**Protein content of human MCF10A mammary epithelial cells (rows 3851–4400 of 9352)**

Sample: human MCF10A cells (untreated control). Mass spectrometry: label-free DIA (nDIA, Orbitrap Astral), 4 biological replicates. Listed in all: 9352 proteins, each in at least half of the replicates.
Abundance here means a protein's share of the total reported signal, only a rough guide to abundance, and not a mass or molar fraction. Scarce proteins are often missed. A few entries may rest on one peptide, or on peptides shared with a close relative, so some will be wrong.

Symbol	Abundance (ppm)	Found in
NUDT1	26	4/4
SLC6A14	26	4/4
KIF11	26	4/4
NFYC	26	4/4
USP11	26	4/4
MSH3	26	4/4
FAM114A1	26	4/4
UQCC6	26	4/4
SHPK	26	4/4
PPP6R1	26	4/4
MMP24OS	26	4/4
CRYZL1	26	4/4
AHCYL2	26	4/4
MPHOSPH10	26	4/4
CENPB	26	4/4
STAM2	25	4/4
ABHD12	25	4/4
VWA5A	25	4/4
MLH1	25	4/4
MPG	25	4/4
FAM210A	25	4/4
DCUN1D1	25	4/4
HS3ST3B1	25	4/4
E2F5	25	4/4
ERCC3	25	4/4
MFAP1	25	4/4
MED24	25	4/4
OVCA2	25	4/4
ARMC8	25	4/4
RACGAP1	25	4/4
THG1L	25	4/4
MIA2	25	4/4
PIAS2	25	4/4
STX6	25	4/4
STXBP1	25	4/4
HGH1	25	4/4
KRI1	25	4/4
ZCCHC8	25	4/4
PLEKHG3	25	4/4
ATXN3	25	4/4
FHIT	25	4/4
TRIM33	25	4/4
KIAA0319L	25	4/4
HSDL1	25	4/4
LSM14B	25	4/4
ZMAT2	25	4/4
NDE1	25	4/4
NT5C3A	25	4/4
ADAM15	25	4/4
POGLUT1	25	4/4
PIGBOS1	25	4/4
AKAP8	25	4/4
ARFIP2	25	4/4
ARHGAP5	25	4/4
GATB	25	4/4
BAK1	25	4/4
SOS1	25	4/4
DHRS4	25	4/4
POLA1	25	4/4
AGO2	25	4/4
ABLIM3	25	4/4
PTGS1	25	4/4
YEATS4	25	4/4
SP100	25	4/4
YTHDF1	25	4/4
VPS13D	25	4/4
DDX49	25	4/4
AGPAT1	25	4/4
DYNC2H1	25	4/4
MT-ND1	25	4/4
LTV1	25	4/4
RPF1	25	4/4
SZRD1	25	4/4
ZFYVE19	25	4/4
GTF2A2	25	4/4
NFYB	25	4/4
METTL1	25	4/4
MYO9A	25	4/4
AGPAT5	25	4/4
GLA	25	4/4
SFXN4	25	4/4
INTS12	25	4/4
SORBS2	25	4/4
PROSER2	25	4/4
CPSF4	25	4/4
KIFBP	25	4/4
NBAS	25	4/4
NUBPL	25	4/4
NSUN4	25	4/4
ARHGEF11	25	4/4
SNX7	25	4/4
COX7A2L	24	4/4
UBXN6	24	4/4
METTL5	24	4/4
CAPZA3	24	4/4
NDRG2	24	4/4
GTF3C4	24	4/4
ZNF346	24	4/4
POM121C	24	4/4
ATL2	24	4/4
SOAT1	24	4/4
DGAT1	24	4/4
ZFP36L1	24	4/4
MAP2K4	24	4/4
RPTOR	24	4/4
TMEM87B	24	4/4
EIF2D	24	4/4
PDXP	24	4/4
WDR55	24	4/4
MAD1L1	24	4/4
ZMIZ2	24	4/4
PRAF2	24	4/4
PHKB	24	4/4
OXNAD1	24	4/4
USP3	24	4/4
TBC1D10B	24	4/4
FNDC3A	24	4/4
CD276	24	4/4
TP53BP2	24	4/4
DNAJB6	24	4/4
WSCD1	24	4/4
RAPH1	24	4/4
CD70	24	4/4
RBPMS	24	4/4
SSU72	24	4/4
MYO1G	24	4/4
KIF13A	24	4/4
INTS4	24	4/4
GTF3C1	24	4/4
GAN	24	4/4
ARHGAP8	24	4/4
TMBIM1	24	4/4
AVL9	24	4/4
CST3	24	4/4
ATG16L1	24	4/4
HERC1	24	4/4
TOE1	24	4/4
THNSL1	24	4/4
PUM2	24	4/4
TTC27	24	4/4
UBR5	24	4/4
PHIP	24	4/4
IPO11	24	4/4
STRN	24	4/4
IFT27	24	4/4
TIMM10	24	4/4
PLCD3	24	4/4
XPO4	24	4/4
SPINT2	24	4/4
PRC1	24	4/4
MCAT	24	4/4
TBC1D1	24	4/4
ITPR2	24	4/4
ANKRD1	24	4/4
GTF2H2	24	4/4
SDF4	24	4/4
AKT2	24	4/4
PLK1	24	4/4
AKAP9	24	4/4
RBBP6	24	4/4
SELENON	24	4/4
FDX1	24	4/4
GGA1	24	4/4
GGA2	24	4/4
DNMBP	24	4/4
NGDN	24	4/4
PRMT3	24	4/4
EIF1AX	24	4/4
SMARCE1	24	4/4
YIF1B	24	4/4
PTGES	24	4/4
PLGRKT	24	4/4
HECTD3	24	4/4
ALDH5A1	24	4/4
CAMSAP2	24	4/4
STARD3NL	24	4/4
TP63	24	4/4
CCDC25	24	4/4
LITAF	24	4/4
NLRC3	24	4/4
NDUFB6	23	4/4
STEEP1	23	4/4
GTF2H4	23	4/4
CLCN7	23	4/4
SPG7	23	4/4
RBM12B	23	4/4
INTS1	23	4/4
CIP2A	23	4/4
DIP2A	23	4/4
MOSPD2	23	4/4
MDC1	23	4/4
BORCS5	23	4/4
PDE6D	23	4/4
MTHFR	23	4/4
IRF3	23	4/4
NUB1	23	4/4
SIN3A	23	4/4
NUBP1	23	4/4
TCAF1	23	4/4
SAC3D1	23	4/4
TMEM256	23	4/4
COMMD3	23	4/4
ANLN	23	4/4
DDX20	23	4/4
ASAP1	23	4/4
RPP40	23	4/4
ORMDL1	23	4/4
VPS51	23	4/4
DHX37	23	4/4
PRKCI	23	4/4
URB2	23	4/4
PRUNE1	23	4/4
WDR76	23	4/4
POLR3C	23	4/4
RALBP1	23	4/4
TIMM17B	23	4/4
RBM7	23	4/4
HSD17B8	23	4/4
IER3IP1	23	4/4
MED18	23	4/4
ATXN7L3B	23	4/4
NCKIPSD	23	4/4
CHRNE	23	4/4
GABPA	23	4/4
BUD23	23	4/4
GOLGA3	23	4/4
CHD1	23	4/4
INPPL1	23	4/4
LMF2	23	4/4
QTRT2	23	4/4
AMDHD2	23	4/4
MSRA	23	4/4
NMNAT1	23	4/4
TTI2	23	4/4
GPATCH4	23	4/4
KIDINS220	23	4/4
ABR	23	4/4
UBAP2	23	4/4
CDC42SE1	23	4/4
ARHGEF18	23	4/4
NDUFC1	23	4/4
CYB5R2	23	4/4
RNF114	23	4/4
EHHADH	23	4/4
C1orf122	23	4/4
LAMA5	23	4/4
SH2D4A	23	4/4
NCK2	23	4/4
RIF1	23	4/4
TRAPPC2L	23	4/4
ERLEC1	23	4/4
USE1	23	4/4
PPP1R14C	23	4/4
MED13L	23	4/4
CTDSPL2	23	4/4
ANO6	23	4/4
NUDT2	23	4/4
COL12A1	23	4/4
YPEL5	23	4/4
PDPK2P	23	4/4
DLGAP4	23	4/4
CORO7	23	4/4
MTHFS	23	4/4
PCYOX1L	23	4/4
ESRP1	23	4/4
TOX3	23	4/4
SCAF11	22	4/4
UNG	22	4/4
HACL1	22	4/4
TOM1	22	4/4
SLC20A1	22	4/4
HMG20A	22	4/4
NPAS2	22	4/4
PCYT1A	22	4/4
PPIP5K2	22	4/4
MAPRE2	22	4/4
BCAR1	22	4/4
SOWAHC	22	4/4
SHROOM3	22	4/4
COG3	22	4/4
ARAF	22	4/4
NR2C2AP	22	4/4
LIMCH1	22	4/4
TXNL4A	22	4/4
BLOC1S1	22	4/4
THEM4	22	4/4
MTMR1	22	4/4
RAP1A	22	4/4
ZDHHC13	22	4/4
FBLIM1	22	4/4
LRRC8E	22	4/4
HSD17B2	22	4/4
POLR2J2	22	4/4
CAPN7	22	4/4
POLR3E	22	4/4
MT-ATP8	22	4/4
ITCH	22	4/4
GNPAT	22	4/4
RPS19BP1	22	4/4
ORC2	22	4/4
DCAF1	22	4/4
IL1RAP	22	4/4
VPS13A	22	4/4
EFR3A	22	4/4
GTF2E2	22	4/4
UBE2C	22	4/4
SPATS2L	22	4/4
FTO	22	4/4
SLC7A5P1	22	4/4
TRAPPC6B	22	4/4
TRMT11	22	4/4
SLC39A7	22	4/4
DHFR	22	4/4
CHURC1	22	4/4
KRAS	22	4/4
SYNE3	22	4/4
HIP1R	22	4/4
CYTH2	22	4/4
KIF14	22	4/4
PIGO	22	4/4
PLA2G4A	22	4/4
DHX16	22	4/4
RETREG3	22	4/4
MORC2	22	4/4
Mgu	22	4/4
GOLPH3L	22	4/4
TFCP2	22	4/4
NME2P1	22	4/4
CCZ1B/CCZ1	22	4/4
ANAPC2	22	4/4
TGS1	22	4/4
TBC1D4	22	4/4
C8orf82	22	4/4
POTEKP	22	4/4
EPHB4	22	4/4
MRPL51	22	4/4
WIZ	22	4/4
ARIH2	22	4/4
MIER1	22	4/4
LRRC1	22	4/4
IKBKB	22	4/4
DMAP1	22	4/4
LRWD1	22	4/4
ARRDC1	22	4/4
TCEAL4	22	4/4
SPAG1	22	4/4
ABHD16A	22	4/4
SULT2B1	22	4/4
MRTFB	22	4/4
PLEKHA6	22	4/4
LRSAM1	22	4/4
CHD8	22	4/4
BAZ1A	22	4/4
SMG1	22	4/4
AKAP17A	22	4/4
TWSG1	22	4/4
SPOUT1	22	4/4
CLCC1	22	4/4
PALS1	22	4/4
FAM168B	22	4/4
DHRS7B	22	4/4
VTI1B	22	4/4
DPEP1	22	3/4
PPP1R2	22	4/4
AASS	22	4/4
NECAP1	22	4/4
EIF2AK4	22	4/4
PTPMT1	22	4/4
MCM10	22	4/4
OXR1	22	4/4
UQCR11	22	4/4
GK	22	4/4
PADI2	22	4/4
SEL1L	22	4/4
YY1	22	4/4
NUDCD3	22	4/4
DDX31	22	4/4
GAA	22	4/4
TGM1	22	4/4
TRAPPC8	22	4/4
XPC	22	4/4
ERI3	22	4/4
BCKDK	22	4/4
MMAA	22	4/4
SAMHD1	22	4/4
TTC38	22	4/4
MYO5B	22	4/4
SETD3	21	4/4
HPGD	21	4/4
EIF4E2	21	4/4
CARNMT1	21	4/4
PLEKHA1	21	4/4
APOL2	21	4/4
THOC5	21	4/4
PTK2B	21	4/4
HDHD3	21	4/4
NLE1	21	4/4
SMAD3	21	4/4
GNPDA2	21	4/4
MCL1	21	4/4
MUC1	21	4/4
LGALSL	21	4/4
KRT80	21	4/4
KIF21A	21	4/4
RAB33B	21	4/4
SIL1	21	4/4
CHSY1	21	4/4
RABGAP1	21	4/4
UHRF1	21	4/4
LPGAT1	21	4/4
TK1	21	4/4
MCM3AP	21	4/4
HOOK1	21	4/4
GPATCH8	21	4/4
UBE2E1	21	4/4
VPS37A	21	4/4
F3	21	4/4
SMAD2	21	4/4
ICMT	21	4/4
SEC11C	21	4/4
SBF1	21	4/4
NF2	21	4/4
VCAN	21	4/4
SLC7A6	21	4/4
NQO2	21	4/4
FARP1	21	4/4
COMMD4	21	4/4
RIOK1	21	4/4
PLCG1	21	4/4
C19orf53	21	4/4
EED	21	4/4
RGS10	21	4/4
RCOR3	21	4/4
MECR	21	4/4
SCAF8	21	4/4
SNX29	21	4/4
MAP3K4	21	4/4
NDUFB7	21	4/4
PRKCA	21	4/4
UBR7	21	4/4
PITPNM1	21	4/4
TBC1D24	21	4/4
ISCA2	21	4/4
ATP7A	21	4/4
REEP4	21	4/4
DDR1	21	4/4
CYSRT1	21	4/4
NAA35	21	4/4
TIMMDC1	21	4/4
TRRAP	21	4/4
ZFPL1	21	4/4
COG1	21	4/4
PIP4K2B	21	4/4
DNAJC17	21	4/4
SLC9A2	21	4/4
MSRB2	21	4/4
ASCC1	21	4/4
DOCK6	21	4/4
ANAPC1	21	4/4
KNOP1	21	4/4
ATXN2	21	4/4
ANKLE2	21	4/4
TXNDC9	21	4/4
TRMT2A	21	4/4
MYEF2	21	4/4
SLC25A17	21	4/4
LLGL2	21	4/4
TRAF2	21	4/4
STRBP	21	4/4
PXDN	21	4/4
VPS33A	21	4/4
GUSB	21	4/4
POU2F1	21	4/4
ZNF598	21	4/4
APOBEC3F	21	4/4
PM20D2	21	4/4
CASP14	21	4/4
GRHL2	21	4/4
MAP2	21	4/4
FAM136A	21	4/4
AGGF1	21	4/4
RBM15B	21	4/4
ASH2L	21	4/4
ALKBH5	21	4/4
TOR1A	21	4/4
SLC33A1	21	4/4
MORF4L2	21	4/4
RTN4IP1	21	4/4
TNIP1	21	4/4
VPS26C	21	4/4
FAM20B	21	4/4
FAM83F	21	4/4
UBAC1	21	4/4
PRKAB1	21	4/4
RPS6KA2	21	4/4
MME	21	4/4
POLR3F	21	4/4
GFM2	21	4/4
PACS1	20	4/4
ATG5	20	4/4
GPR107	20	4/4
EPB41	20	4/4
UBR1	20	4/4
PHF14	20	4/4
WARS2	20	4/4
GSTCD	20	4/4
RPS6KB2	20	4/4
SNRNP27	20	4/4
NRF1	20	4/4
DIS3L2	20	4/4
FOCAD	20	4/4
IGF2BP3	20	4/4
MTMR6	20	4/4
PARG	20	4/4
TPX2	20	4/4
NOM1	20	4/4
ATRX	20	4/4
MACO1	20	4/4
MICOS13	20	4/4
HLA-B	20	4/4
TSSC4	20	4/4
AFF4	20	4/4
FARS2	20	4/4
C15orf40	20	4/4
PEX5	20	4/4
TMEM209	20	4/4
MAPK9	20	4/4
ENDOG	20	4/4
VPS53	20	4/4
CDC40	20	4/4
CYSTM1	20	4/4
PHC2	20	4/4
VTI1A	20	4/4
MED20	20	4/4
TMEM230	20	4/4
RSF1	20	4/4
LAMC1	20	4/4
SQLE	20	4/4
CCDC86	20	4/4
EXOC6	20	4/4
CEMIP2	20	4/4
CD58	20	4/4
RCC1L	20	4/4
LLGL1	20	4/4
ZFAND2B	20	4/4
STXBP5	20	4/4
SDF2	20	4/4
ODR4	20	4/4
CSNK1G3	20	4/4
DMXL1	20	4/4